Title: ZEAMMB73_Zm00001d018619 – Peroxidase in Zea mays

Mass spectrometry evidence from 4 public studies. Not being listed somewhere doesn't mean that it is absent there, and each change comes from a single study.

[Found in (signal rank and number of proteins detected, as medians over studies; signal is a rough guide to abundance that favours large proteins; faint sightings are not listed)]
  leaf: rank 610 of 1700 (1 study)

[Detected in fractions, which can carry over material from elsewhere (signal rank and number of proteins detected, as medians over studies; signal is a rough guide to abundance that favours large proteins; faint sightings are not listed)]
  root apoplast, apoplastic fluid: rank 300 of 1200 (1 study)

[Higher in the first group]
  drought (10 days) vs well-watered, in inbred B73 — RuBisCO-depleted leaf extracts of maize inbred B73 — 2-fold (n=3)

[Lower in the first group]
  Herbaspirillum seropedicae HRC54 inoculation vs uninoculated — roots of maize seedlings (var. Dekalb 7815) grown in CaCl2 solution — 14-fold (n=3)